# Chaetomium thermophilum CTHT_0007540 Putative inorganic phosphate transporter protein

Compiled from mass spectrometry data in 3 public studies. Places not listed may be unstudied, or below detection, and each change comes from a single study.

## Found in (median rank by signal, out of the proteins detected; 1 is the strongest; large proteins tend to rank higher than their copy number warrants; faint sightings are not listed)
- mycelium: no. 1500 of 3700 (1 study)
- cultured cells: no. 2300 of 5000 (1 study)

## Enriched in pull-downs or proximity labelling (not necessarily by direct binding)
- SND3-TwinStrep/CCDC47-FLAG pull-down vs wild-type control pull-down, in anti-FLAG pull-downs from Chaetomium thermophilum membranes: 3.6× (n=4)
- SND3-TwinStrep/CCDC47-FLAG pull-down vs wild-type control pull-down, both in the ribosome-pellet fraction, in ribosome-pellet fraction of anti-FLAG pull-downs from Chaetomium thermophilum membranes: 3.3× (n=4)